LOC100814088 Vacuolar proton pump subunit B, Glycine max [I1L655]

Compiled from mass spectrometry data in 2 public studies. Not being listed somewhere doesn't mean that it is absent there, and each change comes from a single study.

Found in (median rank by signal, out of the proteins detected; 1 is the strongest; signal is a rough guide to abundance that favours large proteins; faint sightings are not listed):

root  #99 of 5500 (1 study)
radicle  #120 of 3100 (1 study)

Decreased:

50 mM CaCl2 vs water [radicles of germinating soybean seeds]: 1.6× (n=3)